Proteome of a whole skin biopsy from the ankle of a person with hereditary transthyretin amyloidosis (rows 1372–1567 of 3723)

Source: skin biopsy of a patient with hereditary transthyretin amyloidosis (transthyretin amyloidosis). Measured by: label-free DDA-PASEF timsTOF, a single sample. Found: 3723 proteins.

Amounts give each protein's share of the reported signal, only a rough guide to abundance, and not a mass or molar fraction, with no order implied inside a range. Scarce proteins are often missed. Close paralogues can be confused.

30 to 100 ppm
Gene name	Protein
ACADS	Short-chain specific acyl-CoA dehydrogenase, mitochondrial
ACLY	ATP-citrate synthase
ACOT9	Acyl-coenzyme A thioesterase 9, mitochondrial
ADAR	Double-stranded RNA-specific adenosine deaminase
ADNP	Activity-dependent neuroprotector homeobox protein
AIMP1	Aminoacyl tRNA synthase complex-interacting multifunctional protein 1
AK4	Adenylate kinase 4, mitochondrial
AKR1C2	Aldo-keto reductase family 1 member C2
ALDH1B1	Aldehyde dehydrogenase X, mitochondrial
ALOXE3	Hydroperoxide isomerase ALOXE3
APOC2	Apolipoprotein C-II
ARF5	ADP-ribosylation factor 5
ARFIP1	Arfaptin-1
ARHGEF7	Rho guanine nucleotide exchange factor 7
ARL3	ADP-ribosylation factor-like protein 3
ARPC5	Actin-related protein 2/3 complex subunit 5
ATG7	Ubiquitin-like modifier-activating enzyme ATG7
ATP5PF	ATP synthase peripheral stalk subunit F6, mitochondrial
ATP6V1E1	V-type proton ATPase subunit E 1
BAIAP2	BAR/IMD domain-containing adapter protein 2
BASP1	Brain acid soluble protein 1
BBOX1	Gamma-butyrobetaine dioxygenase
BSG	Basigin
BTF3L4	Transcription factor BTF3 homolog 4
C1QC	Complement C1q subcomponent subunit C
CACNA2D1	Voltage-dependent calcium channel subunit alpha-2/delta-1
CAMK1D	Calcium/calmodulin-dependent protein kinase type 1D
CASP1	Caspase-1
CD14	Monocyte differentiation antigen CD14
CD207	C-type lectin domain family 4 member K
CFL2	Cofilin-2
CKAP5	Cytoskeleton-associated protein 5
CLIC2	Chloride intracellular channel protein 2
CNN2	Calponin-2
CNTN1	Contactin-1
COL6A6	Collagen alpha-6(VI) chain
COPS2	COP9 signalosome complex subunit 2
CPA4	Carboxypeptidase A4
CPNE1	Copine-1
CRK	Adapter molecule crk
CRYL1	Lambda-crystallin homolog
CSDE1	Cold shock domain-containing protein E1
CTNNBIP1	Beta-catenin-interacting protein 1
CTSA	Lysosomal protective protein
CTSC	Dipeptidyl peptidase 1
CUL3	Cullin-3
CXCL14	C-X-C motif chemokine 14
CZIB	CXXC motif containing zinc binding protein
DBT	Lipoamide acyltransferase component of branched-chain alpha-keto acid dehydrogenase complex, mitochondrial
DCPS	m7GpppX diphosphatase
DGLUCY	D-glutamate cyclase, mitochondrial
DPYSL4	Dihydropyrimidinase-related protein 4
EIF2S1	Eukaryotic translation initiation factor 2 subunit 1
EIF2S2	Eukaryotic translation initiation factor 2 subunit 2
EIF3J	Eukaryotic translation initiation factor 3 subunit J
EIF3K	Eukaryotic translation initiation factor 3 subunit K
EIF4B	Eukaryotic translation initiation factor 4B
EIF5	Eukaryotic translation initiation factor 5
ELOC	Elongin-C
EML4	Echinoderm microtubule-associated protein-like 4
EPS15L1	Epidermal growth factor receptor substrate 15-like 1
ERH	Enhancer of rudimentary homolog
FAM120A	Constitutive coactivator of PPAR-gamma-like protein 1
FCGRT	IgG receptor FcRn large subunit p51
FHL2	Four and a half LIM domains protein 2
FKBP4	Peptidyl-prolyl cis-trans isomerase FKBP4
GCLC	Glutamate--cysteine ligase catalytic subunit
GET3	ATPase GET3
GJA1	Gap junction alpha-1 protein
GLG1	Golgi apparatus protein 1
GNA11	Guanine nucleotide-binding protein subunit alpha-11
GNAQ	Guanine nucleotide-binding protein G(q) subunit alpha
GNB4	Guanine nucleotide-binding protein subunit beta-4
GORASP2	Golgi reassembly-stacking protein 2
GPD1L	Glycerol-3-phosphate dehydrogenase 1-like protein
GUSB	Beta-glucuronidase
GYG1	Glycogenin-1
H2BC11	Histone H2B type 1-J
H3-3A	Histone H3.3
HBE1	Hemoglobin subunit epsilon
HCFC1	Host cell factor 1
HEXA	Beta-hexosaminidase subunit alpha
HMGB2	High mobility group protein B2
HMGCL	Hydroxymethylglutaryl-CoA lyase, mitochondrial
HNRNPH2	Heterogeneous nuclear ribonucleoprotein H2
HPRT1	Hypoxanthine-guanine phosphoribosyltransferase
HSPA6	Heat shock 70 kDa protein 6
IAH1	Isoamyl acetate-hydrolyzing esterase 1 homolog
IGKV3-11	Immunoglobulin kappa variable 3-11
INF2	Inverted formin-2
IPO7	Importin-7
ITGB5	Integrin beta-5
LAMTOR1	Ragulator complex protein LAMTOR1
LETM1	Mitochondrial proton/calcium exchanger protein
LMCD1	LIM and cysteine-rich domains protein 1
LSM5	U6 snRNA-associated Sm-like protein LSm5
LSS	Lanosterol synthase
LTBP1	Latent-transforming growth factor beta-binding protein 1
MAL2	Protein MAL2
MAP2K2	Dual specificity mitogen-activated protein kinase kinase 2
MAT2A	S-adenosylmethionine synthase isoform type-2
MGST3	Glutathione S-transferase 3, mitochondrial
MPST	3-mercaptopyruvate sulfurtransferase
MTCH2	Mitochondrial carrier homolog 2
MYG1	MYG1 exonuclease
NAE1	NEDD8-activating enzyme E1 regulatory subunit
NAXD	ATP-dependent (S)-NAD(P)H-hydrate dehydratase
NDUFA5	NADH dehydrogenase [ubiquinone] 1 alpha subcomplex subunit 5
NDUFA9	NADH dehydrogenase [ubiquinone] 1 alpha subcomplex subunit 9, mitochondrial
NDUFV2	NADH dehydrogenase [ubiquinone] flavoprotein 2, mitochondrial
NECTIN1	Nectin-1
NFKB1	Nuclear factor NF-kappa-B p105 subunit
NUDT21	Cleavage and polyadenylation specificity factor subunit 5
NUP155	Nuclear pore complex protein Nup155
NUP205	Nuclear pore complex protein Nup205
OPA1	Dynamin-like GTPase OPA1, mitochondrial
OSBP	Oxysterol-binding protein 1
PC	Pyruvate carboxylase, mitochondrial
PCYT1A	Choline-phosphate cytidylyltransferase A
PDCD6	Programmed cell death protein 6
PECAM1	Platelet endothelial cell adhesion molecule
PFKM	ATP-dependent 6-phosphofructokinase, muscle type
PGLYRP2	N-acetylmuramoyl-L-alanine amidase
PITPNB	Phosphatidylinositol transfer protein beta isoform
PRKAA1	5'-AMP-activated protein kinase catalytic subunit alpha-1
PRKAR1A	cAMP-dependent protein kinase type I-alpha regulatory subunit
PRKAR2B	cAMP-dependent protein kinase type II-beta regulatory subunit
PRMT5	Protein arginine N-methyltransferase 5
PSMC6	26S proteasome regulatory subunit 10B
PSMD14	26S proteasome non-ATPase regulatory subunit 14
PSMD3	26S proteasome non-ATPase regulatory subunit 3
PSMD8	26S proteasome non-ATPase regulatory subunit 8
PSPC1	Paraspeckle component 1
PTPN11	Tyrosine-protein phosphatase non-receptor type 11
PTPRC	Receptor-type tyrosine-protein phosphatase C
RAB21	Ras-related protein Rab-21
RALY	RNA-binding protein Raly
RANBP1	Ran-specific GTPase-activating protein
RBM39	RNA-binding protein 39
REEP5	Receptor expression-enhancing protein 5
RPL22	Large ribosomal subunit protein eL22
S100B	Protein S100-B
SAFB	Scaffold attachment factor B1
SCP2	Sterol carrier protein 2
SDR9C7	Short-chain dehydrogenase/reductase family 9C member 7
SEC24C	Protein transport protein Sec24C
SEPHS1	Selenide, water dikinase 1
SERPINA5	Plasma serine protease inhibitor
SERPINA6	Corticosteroid-binding globulin
SF3A3	Splicing factor 3A subunit 3
SGSH	N-sulphoglucosamine sulphohydrolase
SMC1A	Structural maintenance of chromosomes protein 1A
SNCA	Alpha-synuclein
SNCG	Gamma-synuclein
SNRPB	Small nuclear ribonucleoprotein-associated proteins B and B'
SNRPF	Small nuclear ribonucleoprotein F
SNX1	Sorting nexin-1
SNX3	Sorting nexin-3
SNX6	Sorting nexin-6
SORBS3	Vinexin
SPARC	SPARC
SPTA1	Spectrin alpha chain, erythrocytic 1
SPTB	Spectrin beta chain, erythrocytic
SRP68	Signal recognition particle subunit SRP68
SSR1	Translocon-associated protein subunit alpha
STEAP4	Metalloreductase STEAP4
STK39	STE20/SPS1-related proline-alanine-rich protein kinase
STRN	Striatin
SULT1A3	Sulfotransferase 1A3
TAX1BP3	Tax1-binding protein 3
TFAM	Transcription factor A, mitochondrial
TGFB1I1	Transforming growth factor beta-1-induced transcript 1 protein
THBS1	Thrombospondin-1
TICAM2	TIR domain-containing adapter molecule 2
TIMP2	Metalloproteinase inhibitor 2
TJP1	Tight junction protein 1
TMED9	Transmembrane emp24 domain-containing protein 9
TMTC3	Protein O-mannosyl-transferase TMTC3
TOLLIP	Toll-interacting protein
TOMM22	Mitochondrial import receptor subunit TOM22 homolog
TOR1AIP1	Torsin-1A-interacting protein 1
TST	Thiosulfate sulfurtransferase
UBA5	Ubiquitin-like modifier-activating enzyme 5
UBAP2L	Ubiquitin-associated protein 2-like
UBE2V2	Ubiquitin-conjugating enzyme E2 variant 2
UBQLN1	Ubiquilin-1
UBXN6	UBX domain-containing protein 6
UCHL1	Ubiquitin carboxyl-terminal hydrolase isozyme L1
UCHL3	Ubiquitin carboxyl-terminal hydrolase isozyme L3
UFL1	E3 UFM1-protein ligase 1
UGDH	UDP-glucose 6-dehydrogenase
VAC14	Protein VAC14 homolog
VPS13C	Intermembrane lipid transfer protein VPS13C
VPS4B	Vacuolar protein sorting-associated protein 4B
YARS1	Tyrosine--tRNA ligase, cytoplasmic
YARS2	Tyrosine--tRNA ligase, mitochondrial